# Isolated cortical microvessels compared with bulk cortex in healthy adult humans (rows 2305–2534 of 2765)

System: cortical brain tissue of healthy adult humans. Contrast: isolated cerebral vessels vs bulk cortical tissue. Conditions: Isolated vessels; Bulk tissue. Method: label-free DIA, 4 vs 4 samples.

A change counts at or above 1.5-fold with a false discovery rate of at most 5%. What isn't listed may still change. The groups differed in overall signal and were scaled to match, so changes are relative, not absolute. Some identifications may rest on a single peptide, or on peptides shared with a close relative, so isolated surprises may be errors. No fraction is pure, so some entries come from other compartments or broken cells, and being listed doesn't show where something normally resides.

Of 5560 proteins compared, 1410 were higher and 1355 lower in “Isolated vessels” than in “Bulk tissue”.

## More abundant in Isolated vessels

| Gene | Protein id | Protein name | Fold change | Same direction in |
| --- | --- | --- | --- | --- |
| NT5E | P21589 | 5'-nucleotidase | 2.7× | 4/4 |
| RPL12 | P30050 | Large ribosomal subunit protein uL11 | 2.7× | 4/4 |
| RBM4 | Q9BWF3 | RNA-binding protein 4 | 2.7× | 3/3 |
| CRIP1 | P50238 | Cysteine-rich protein 1 | 2.7× | 4/4 |
| SLCO3A1 | Q9UIG8 | Solute carrier organic anion transporter family member 3A1 | 2.6× | 3/3 |
| ARGLU1 | Q9NWB6 | Arginine and glutamate-rich protein 1 | 2.6× | 3/3 |
| MAN2A1 | Q16706 | Alpha-mannosidase 2 | 2.6× | 3/3 |
| AFAP1L2 | Q8N4X5 | Actin filament-associated protein 1-like 2 | 2.6× | 3/3 |
| PTPN1 | P18031 | Tyrosine-protein phosphatase non-receptor type 1 | 2.6× | 3/3 |
| PSMD5 | Q16401 | 26S proteasome non-ATPase regulatory subunit 5 | 2.6× | 4/4 |
| RP2 | O75695 | Protein XRP2 | 2.6× | 4/4 |
| CYB5R1 | Q9UHQ9 | NADH-cytochrome b5 reductase 1 | 2.6× | 4/4 |
| MSRB3 | Q8IXL7 | Methionine-R-sulfoxide reductase B3 | 2.6× | 3/3 |
| HMGA1 | P17096 | High mobility group protein HMG-I/HMG-Y | 2.6× | 4/4 |
| RETREG3 | Q86VR2 | Reticulophagy regulator 3 | 2.6× | 4/4 |
| PLCB4 | Q15147 | 1-phosphatidylinositol 4,5-bisphosphate phosphodiesterase beta-4 | 2.6× | 3/3 |
| JUP | P14923 | Junction plakoglobin | 2.6× | 4/4 |
| ABCC4 | O15439 | ATP-binding cassette sub-family C member 4 | 2.6× | 3/3 |
| CDK11B | P21127 | Cyclin-dependent kinase 11B | 2.6× | 3/3 |
| CPSF2 | Q9P2I0 | Cleavage and polyadenylation specificity factor subunit 2 | 2.6× | 3/3 |
| FXYD1 | O00168 | Phospholemman | 2.6× | 3/3 |
| STX5 | Q13190 | Syntaxin-5 | 2.6× | 3/3 |
| LMNB2 | Q03252 | Lamin-B2 | 2.6× | 4/4 |
| NCCRP1 | Q6ZVX7 | F-box only protein 50 | 2.6× | 3/3 |
| CHTOP | Q9Y3Y2 | Chromatin target of PRMT1 protein | 2.6× | 3/3 |
| MRTO4 | Q9UKD2 | mRNA turnover protein 4 homolog | 2.6× | 4/4 |
| SNRPA | P09012 | U1 small nuclear ribonucleoprotein A | 2.6× | 4/4 |
| MRPS27 | Q92552 | Small ribosomal subunit protein mS27 | 2.6× | 4/4 |
| QPCTL | Q9NXS2 | Glutaminyl-peptide cyclotransferase-like protein | 2.6× | 3/3 |
| PPP1R12C | Q9BZL4 | Protein phosphatase 1 regulatory subunit 12C | 2.6× | 3/3 |
| CPSF1 | Q10570 | Cleavage and polyadenylation specificity factor subunit 1 | 2.6× | 4/4 |
| EIF3M | Q7L2H7 | Eukaryotic translation initiation factor 3 subunit M | 2.6× | 4/4 |
| TBC1D4 | O60343 | TBC1 domain family member 4 | 2.6× | 3/3 |
| MRPL45 | Q9BRJ2 | Large ribosomal subunit protein mL45 | 2.6× | 3/3 |
| MIOS | Q9NXC5 | GATOR2 complex protein MIOS | 2.6× | 3/3 |
| UBE2J1 | Q9Y385 | Ubiquitin-conjugating enzyme E2 J1 | 2.6× | 4/4 |
| ATP5PD | O75947 | ATP synthase peripheral stalk subunit d, mitochondrial | 2.6× | 4/4 |
| EXOSC4 | Q9NPD3 | Exosome complex component RRP41 | 2.6× | 4/4 |
| TMEM63A | O94886 | Mechanosensitive cation channel TMEM63A | 2.6× | 4/4 |
| COQ5 | Q5HYK3 | 2-methoxy-6-polyprenyl-1,4-benzoquinol methylase, mitochondrial | 2.6× | 4/4 |
| MTX1 | Q13505 | Metaxin-1 | 2.6× | 4/4 |
| SERPINB9 | P50453 | Serpin B9 | 2.5× | 4/4 |
| MCU | Q8NE86 | Calcium uniporter protein, mitochondrial | 2.5× | 4/4 |
| TMX2 | Q9Y320 | Thioredoxin-related transmembrane protein 2 | 2.5× | 4/4 |
| RPL27A | P46776 | Large ribosomal subunit protein uL15 | 2.5× | 4/4 |
| WDFY1 | Q8IWB7 | WD repeat and FYVE domain-containing protein 1 | 2.5× | 4/4 |
| DNAH8 | Q96JB1 | Dynein axonemal heavy chain 8 | 2.5× | 4/4 |
| PDIA3 | P30101 | Protein disulfide-isomerase A3 | 2.5× | 4/4 |
| HNRNPR | O43390 | Heterogeneous nuclear ribonucleoprotein R | 2.5× | 4/4 |
| HNRNPDL | O14979 | Heterogeneous nuclear ribonucleoprotein D-like | 2.5× | 4/4 |
| CD46 | P15529 | Membrane cofactor protein | 2.5× | 4/4 |
| PRPF38A | Q8NAV1 | Pre-mRNA-splicing factor 38A | 2.5× | 3/3 |
| RPS3 | P23396 | Small ribosomal subunit protein uS3 | 2.5× | 4/4 |
| SLC3A2 | P08195 | Amino acid transporter heavy chain SLC3A2 | 2.5× | 4/4 |
| EFR3A | Q14156 | Protein EFR3 homolog A | 2.5× | 3/3 |
| ABCB10 | Q9NRK6 | ATP-binding cassette sub-family B member 10, mitochondrial | 2.5× | 3/3 |
| CCAR1 | Q8IX12 | Cell division cycle and apoptosis regulator protein 1 | 2.5× | 4/4 |
| TAGLN | Q01995 | Transgelin | 2.5× | 4/4 |
| MACROH2A2 | Q9P0M6 | Core histone macro-H2A.2 | 2.5× | 4/4 |
| TMEM11 | P17152 | Transmembrane protein 11, mitochondrial | 2.5× | 4/4 |
| SF3B2 | Q13435 | Splicing factor 3B subunit 2 | 2.5× | 4/4 |
| LRRC59 | Q96AG4 | Leucine-rich repeat-containing protein 59 | 2.5× | 4/4 |
| DHRS13 | Q6UX07 | Dehydrogenase/reductase SDR family member 13 | 2.5× | 3/3 |
| CTNND1 | O60716 | Catenin delta-1 | 2.5× | 4/4 |
| LACTB | P83111 | Serine beta-lactamase-like protein LACTB, mitochondrial | 2.5× | 4/4 |
| PTPRG | P23470 | Receptor-type tyrosine-protein phosphatase gamma | 2.5× | 3/3 |
| HSD17B10 | Q99714 | 3-hydroxyacyl-CoA dehydrogenase type-2 | 2.4× | 4/4 |
| DIMT1 | Q9UNQ2 | Dimethyladenosine transferase | 2.4× | 3/3 |
| CTBP2 | P56545 | C-terminal-binding protein 2 | 2.4× | 3/3 |
| RAE1 | P78406 | mRNA export factor RAE1 | 2.4× | 4/4 |
| INPP5A | Q14642 | Inositol polyphosphate-5-phosphatase A | 2.4× | 4/4 |
| VIRMA | Q69YN4 | Protein virilizer homolog | 2.4× | 3/3 |
| LRP1 | Q07954 | Prolow-density lipoprotein receptor-related protein 1 | 2.4× | 4/4 |
| PPIB | P23284 | Peptidyl-prolyl cis-trans isomerase B | 2.4× | 4/4 |
| RPS13 | P62277 | Small ribosomal subunit protein uS15 | 2.4× | 4/4 |
| ACADVL | P49748 | Very long-chain specific acyl-CoA dehydrogenase, mitochondrial | 2.4× | 4/4 |
| DHODH | Q02127 | Dihydroorotate dehydrogenase (quinone), mitochondrial | 2.4× | 4/4 |
| CISD2 | Q8N5K1 | CDGSH iron-sulfur domain-containing protein 2 | 2.4× | 4/4 |
| ZFR | Q96KR1 | Zinc finger RNA-binding protein | 2.4× | 4/4 |
| TMED2 | Q15363 | Transmembrane emp24 domain-containing protein 2 | 2.4× | 4/4 |
| INSR | P06213 | Insulin receptor | 2.4× | 3/3 |
| BTN3A3 | O00478 | Butyrophilin subfamily 3 member A3 | 2.4× | 4/4 |
| ODR4 | Q5SWX8 | Protein odr-4 homolog | 2.4× | 4/4 |
| MICAL1 | Q8TDZ2 | [F-actin]-monooxygenase MICAL1 | 2.4× | 3/3 |
| HNRNPU | Q00839 | Heterogeneous nuclear ribonucleoprotein U | 2.4× | 4/4 |
| RPS26 | P62854 | Small ribosomal subunit protein eS26 | 2.4× | 4/4 |
| H1-5 | P16401 | Histone H1.5 | 2.4× | 3/3 |
| DHX15 | O43143 | ATP-dependent RNA helicase DHX15 | 2.4× | 4/4 |
| LAMP1 | P11279 | Lysosome-associated membrane glycoprotein 1 | 2.4× | 4/4 |
| WDR82 | Q6UXN9 | WD repeat-containing protein 82 | 2.4× | 4/4 |
| RPS8 | P62241 | Small ribosomal subunit protein eS8 | 2.4× | 4/4 |
| EIF2B5 | Q13144 | Translation initiation factor eIF2B subunit epsilon | 2.4× | 3/3 |
| PPM1L | Q5SGD2 | Protein phosphatase 1L | 2.4× | 3/3 |
| JCHAIN | P01591 | Immunoglobulin J chain | 2.4× | 3/3 |
| NCBP1 | Q09161 | Nuclear cap-binding protein subunit 1 | 2.4× | 4/4 |
| H1-2 | P16403 | Histone H1.2 | 2.4× | 4/4 |
| TMX4 | Q9H1E5 | Thioredoxin-related transmembrane protein 4 | 2.4× | 4/4 |
| PNPLA6 | Q8IY17 | Patatin-like phospholipase domain-containing protein 6 | 2.4× | 4/4 |
| PSMB8 | P28062 | Proteasome subunit beta type-8 | 2.4× | 4/4 |
| RBM25 | P49756 | RNA-binding protein 25 | 2.4× | 4/4 |
| RCC1 | P18754 | Regulator of chromosome condensation | 2.3× | 4/4 |
| PDLIM5 | Q96HC4 | PDZ and LIM domain protein 5 | 2.3× | 3/3 |
| RPL22 | P35268 | Large ribosomal subunit protein eL22 | 2.3× | 4/4 |
| POFUT2 | Q9Y2G5 | GDP-fucose protein O-fucosyltransferase 2 | 2.3× | 3/3 |
| TIMM29 | Q9BSF4 | Mitochondrial import inner membrane translocase subunit Tim29 | 2.3× | 4/4 |
| HNRNPA2B1 | P22626 | Heterogeneous nuclear ribonucleoproteins A2/B1 | 2.3× | 4/4 |
| SLC27A1 | Q6PCB7 | Long-chain fatty acid transport protein 1 | 2.3× | 4/4 |
| ABHD6 | Q9BV23 | Monoacylglycerol lipase ABHD6 | 2.3× | 4/4 |
| ATAD1 | Q8NBU5 | Outer mitochondrial transmembrane helix translocase | 2.3× | 4/4 |
| PIK3C2A | O00443 | Phosphatidylinositol 4-phosphate 3-kinase C2 domain-containing subunit alpha | 2.3× | 3/3 |
| RPL3 | P39023 | Large ribosomal subunit protein uL3 | 2.3× | 4/4 |
| PXN | P49023 | Paxillin | 2.3× | 3/3 |
| PTPRK | Q15262 | Receptor-type tyrosine-protein phosphatase kappa | 2.3× | 4/4 |
| PLPP1 | O14494 | Phospholipid phosphatase 1 | 2.3× | 4/4 |
| RRAS2 | P62070 | Ras-related protein R-Ras2 | 2.3× | 4/4 |

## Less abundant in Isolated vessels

| Gene | Accession | Description | Fold change | Same direction in |
| --- | --- | --- | --- | --- |
| PACS1 | Q6VY07 | Phosphofurin acidic cluster sorting protein 1 | 2.5× | 3/3 |
| DDI2 | Q5TDH0 | Protein DDI1 homolog 2 | 2.5× | 3/3 |
| PDHX | O00330 | Pyruvate dehydrogenase protein X component, mitochondrial | 2.5× | 4/4 |
| DCTN2 | Q13561 | Dynactin subunit 2 | 2.5× | 4/4 |
| TJP2 | Q9UDY2 | Tight junction protein 2 | 2.5× | 4/4 |
| CDC42EP2 | O14613 | Cdc42 effector protein 2 | 2.5× | 3/3 |
| TKFC | Q3LXA3 | Triokinase/FMN cyclase | 2.5× | 3/3 |
| PFKL | P17858 | ATP-dependent 6-phosphofructokinase, liver type | 2.5× | 4/4 |
| KHSRP | Q92945 | Far upstream element-binding protein 2 | 2.5× | 4/4 |
| HIKESHI | Q53FT3 | Protein Hikeshi | 2.5× | 3/3 |
| FBXO3 | Q9UK99 | F-box only protein 3 | 2.5× | 3/3 |
| CDC37 | Q16543 | Hsp90 co-chaperone Cdc37 | 2.5× | 4/4 |
| ICOSLG | O75144 | ICOS ligand | 2.5× | 3/3 |
| SH3KBP1 | Q96B97 | SH3 domain-containing kinase-binding protein 1 | 2.5× | 4/4 |
| CAP1 | Q01518 | Adenylyl cyclase-associated protein 1 | 2.5× | 4/4 |
| SPTBN1 | Q01082 | Spectrin beta chain, non-erythrocytic 1 | 2.5× | 4/4 |
| USP9X | Q93008 | Ubiquitin carboxyl-terminal hydrolase 9X | 2.5× | 4/4 |
| API5 | Q9BZZ5 | Apoptosis inhibitor 5 | 2.5× | 4/4 |
| DCTN4 | Q9UJW0 | Dynactin subunit 4 | 2.5× | 4/4 |
| SCYL1 | Q96KG9 | N-terminal kinase-like protein | 2.5× | 3/3 |
| PRPS1 | P60891 | Ribose-phosphate pyrophosphokinase 1 | 2.5× | 3/3 |
| SERPINI1 | Q99574 | Neuroserpin | 2.5× | 4/4 |
| DIP2C | Q9Y2E4 | Disco-interacting protein 2 homolog C | 2.5× | 3/3 |
| ENTPD2 | Q9Y5L3 | Ectonucleoside triphosphate diphosphohydrolase 2 | 2.5× | 3/3 |
| NMT2 | O60551 | Glycylpeptide N-tetradecanoyltransferase 2 | 2.5× | 3/3 |
| APLP2 | Q06481 | Amyloid beta precursor like protein 2 | 2.5× | 3/3 |
| EIF3J | O75822 | Eukaryotic translation initiation factor 3 subunit J | 2.5× | 4/4 |
| PDE1B | Q01064 | Dual specificity calcium/calmodulin-dependent 3',5'-cyclic nucleotide phosphodiesterase 1B | 2.5× | 3/3 |
| VDAC1 | P21796 | Non-selective voltage-gated ion channel VDAC1 | 2.5× | 4/4 |
| CUL5 | Q93034 | Cullin-5 | 2.5× | 3/3 |
| SLC12A5 | Q9H2X9 | Solute carrier family 12 member 5 | 2.5× | 4/4 |
| SHPK | Q9UHJ6 | Sedoheptulokinase | 2.5× | 3/3 |
| NBEA | Q8NFP9 | Neurobeachin | 2.5× | 3/3 |
| GRK2 | P25098 | Beta-adrenergic receptor kinase 1 | 2.5× | 3/3 |
| PPP2R5B | Q15173 | Serine/threonine-protein phosphatase 2A 56 kDa regulatory subunit beta isoform | 2.5× | 3/3 |
| NPLOC4 | Q8TAT6 | Nuclear protein localization protein 4 homolog | 2.5× | 3/3 |
| MAPRE1 | Q15691 | Microtubule-associated protein RP/EB family member 1 | 2.5× | 4/4 |
| BROX | Q5VW32 | BRO1 domain-containing protein BROX | 2.5× | 3/3 |
| GNAO1 | P09471 | Guanine nucleotide-binding protein G(o) subunit alpha | 2.5× | 4/4 |
| CAPZB | P47756 | F-actin-capping protein subunit beta | 2.5× | 4/4 |
| OPHN1 | O60890 | Oligophrenin-1 | 2.5× | 3/3 |
| SH3GLB2 | Q9NR46 | Endophilin-B2 | 2.4× | 4/4 |
| PGK2 | P07205 | Phosphoglycerate kinase 2 | 2.4× | 3/3 |
| NCK2 | O43639 | Cytoplasmic protein NCK2 | 2.4× | 3/3 |
| TAB1 | Q15750 | TGF-beta-activated kinase 1 and MAP3K7-binding protein 1 | 2.4× | 3/3 |
| PLS3 | P13797 | Plastin-3 | 2.4× | 4/4 |
| HNMT | P50135 | Histamine N-methyltransferase | 2.4× | 3/3 |
| HIP1R | O75146 | Huntingtin-interacting protein 1-related protein | 2.4× | 3/3 |
| TLN2 | Q9Y4G6 | Talin-2 | 2.4× | 4/4 |
| AP1B1 | Q10567 | AP-1 complex subunit beta-1 | 2.4× | 4/4 |
| TARS3 | A2RTX5 | Threonine--tRNA ligase 2, cytoplasmic | 2.4× | 3/3 |
| NCK1 | P16333 | SH2/SH3 adapter protein NCK1 | 2.4× | 3/3 |
| OLFM3 | Q96PB7 | Noelin-3 | 2.4× | 3/3 |
| ATP2B4 | P23634 | Plasma membrane calcium-transporting ATPase 4 | 2.4× | 4/4 |
| GNAZ | P19086 | Guanine nucleotide-binding protein G(z) subunit alpha | 2.4× | 4/4 |
| REPS1 | Q96D71 | RalBP1-associated Eps domain-containing protein 1 | 2.4× | 3/3 |
| PPP2R5E | Q16537 | Serine/threonine-protein phosphatase 2A 56 kDa regulatory subunit epsilon isoform | 2.4× | 3/3 |
| SCAMP5 | Q8TAC9 | Secretory carrier-associated membrane protein 5 | 2.4× | 3/3 |
| STAMBP | O95630 | STAM-binding protein | 2.4× | 3/3 |
| CLIC4 | Q9Y696 | Chloride intracellular channel protein 4 | 2.4× | 4/4 |
| PALM | O75781 | Paralemmin-1 | 2.4× | 4/4 |
| ALDH9A1 | P49189 | 4-trimethylaminobutyraldehyde dehydrogenase | 2.4× | 4/4 |
| RHOG | P84095 | Rho-related GTP-binding protein RhoG | 2.4× | 4/4 |
| SFXN1 | Q9H9B4 | Sideroflexin-1 | 2.4× | 4/4 |
| DNAJB1 | P25685 | DnaJ homolog subfamily B member 1 | 2.4× | 4/4 |
| PITPNC1 | Q9UKF7 | Cytoplasmic phosphatidylinositol transfer protein 1 | 2.4× | 3/3 |
| HYCC2 | Q8IXS8 | Hyccin 2 | 2.4× | 4/4 |
| BMPR2 | Q13873 | Bone morphogenetic protein receptor type-2 | 2.4× | 3/3 |
| RNPEP | Q9H4A4 | Aminopeptidase B | 2.4× | 3/3 |
| PIP4K2B | P78356 | Phosphatidylinositol 5-phosphate 4-kinase type-2 beta | 2.4× | 4/4 |
| CASK | O14936 | Peripheral plasma membrane protein CASK | 2.4× | 4/4 |
| DPP9 | Q86TI2 | Dipeptidyl peptidase 9 | 2.4× | 3/3 |
| BABAM2 | Q9NXR7 | BRISC and BRCA1-A complex member 2 | 2.4× | 3/3 |
| EPB41L1 | Q9H4G0 | Band 4.1-like protein 1 | 2.3× | 4/4 |
| ADGRL3 | Q9HAR2 | Adhesion G protein-coupled receptor L3 | 2.3× | 3/3 |
| RTN4RL2 | Q86UN3 | Reticulon-4 receptor-like 2 | 2.3× | 3/3 |
| SYNGAP1 | Q96PV0 | Ras/Rap GTPase-activating protein SynGAP | 2.3× | 4/4 |
| PRKACB | P22694 | cAMP-dependent protein kinase catalytic subunit beta | 2.3× | 3/3 |
| DAZAP1 | Q96EP5 | DAZ-associated protein 1 | 2.3× | 4/4 |
| GNB2 | P62879 | Guanine nucleotide-binding protein G(I)/G(S)/G(T) subunit beta-2 | 2.3× | 4/4 |
| NCDN | Q9UBB6 | Neurochondrin | 2.3× | 4/4 |
| CYTH1 | Q15438 | Cytohesin-1 | 2.3× | 3/3 |
| KCNJ10 | P78508 | ATP-sensitive inward rectifier potassium channel 10 | 2.3× | 3/3 |
| APBA1 | Q02410 | Amyloid-beta A4 precursor protein-binding family A member 1 | 2.3× | 3/3 |
| FYN | P06241 | Tyrosine-protein kinase Fyn | 2.3× | 3/3 |
| AMDHD2 | Q9Y303 | N-acetylglucosamine-6-phosphate deacetylase | 2.3× | 3/3 |
| COPS2 | P61201 | COP9 signalosome complex subunit 2 | 2.3× | 4/4 |
| PLAA | Q9Y263 | Phospholipase A-2-activating protein | 2.3× | 3/3 |
| CD38 | P28907 | ADP-ribosyl cyclase/cyclic ADP-ribose hydrolase 1 | 2.3× | 4/4 |
| DNPH1 | O43598 | 5-hydroxymethyl-dUMP N-hydrolase | 2.3× | 3/3 |
| HEBP2 | Q9Y5Z4 | Heme-binding protein 2 | 2.3× | 3/3 |
| MRAS | O14807 | Ras-related protein M-Ras | 2.3× | 4/4 |
| EPDR1 | Q9UM22 | Mammalian ependymin-related protein 1 | 2.3× | 3/3 |
| GSDME | O60443 | Gasdermin-E | 2.3× | 3/3 |
| AP2M1 | Q96CW1 | AP-2 complex subunit mu | 2.3× | 4/4 |
| OPA1 | O60313 | Dynamin-like GTPase OPA1, mitochondrial | 2.3× | 4/4 |
| USP5 | P45974 | Ubiquitin carboxyl-terminal hydrolase 5 | 2.3× | 3/3 |
| GBE1 | Q04446 | 1,4-alpha-glucan-branching enzyme | 2.3× | 3/3 |
| ETF1 | P62495 | Eukaryotic peptide chain release factor subunit 1 | 2.3× | 3/3 |
| CTPS2 | Q9NRF8 | CTP synthase 2 | 2.3× | 3/3 |
| DYNLRB1 | Q9NP97 | Dynein light chain roadblock-type 1 | 2.3× | 4/4 |
| EIF2S2 | P20042 | Eukaryotic translation initiation factor 2 subunit 2 | 2.3× | 4/4 |
| CYRIA | Q9H0Q0 | CYFIP-related Rac1 interactor A | 2.3× | 3/3 |
| STUB1 | Q9UNE7 | E3 ubiquitin-protein ligase CHIP | 2.3× | 4/4 |
| ASS1 | P00966 | Argininosuccinate synthase | 2.3× | 4/4 |
| UBQLN1 | Q9UMX0 | Ubiquilin-1 | 2.3× | 4/4 |
| AIP | O00170 | AH receptor-interacting protein | 2.3× | 4/4 |
| SNX9 | Q9Y5X1 | Sorting nexin-9 | 2.3× | 4/4 |
| GIT1 | Q9Y2X7 | ARF GTPase-activating protein GIT1 | 2.3× | 3/3 |
| GSTM3 | P21266 | Glutathione S-transferase Mu 3 | 2.3× | 4/4 |
| ARFGAP1 | Q8N6T3 | ADP-ribosylation factor GTPase-activating protein 1 | 2.3× | 3/3 |
| GORASP2 | Q9H8Y8 | Golgi reassembly-stacking protein 2 | 2.3× | 3/3 |
| CACNA2D1 | P54289 | Voltage-dependent calcium channel subunit alpha-2/delta-1 | 2.3× | 4/4 |
| USO1 | O60763 | General vesicular transport factor p115 | 2.2× | 4/4 |
| PA2G4 | Q9UQ80 | Proliferation-associated protein 2G4 | 2.2× | 4/4 |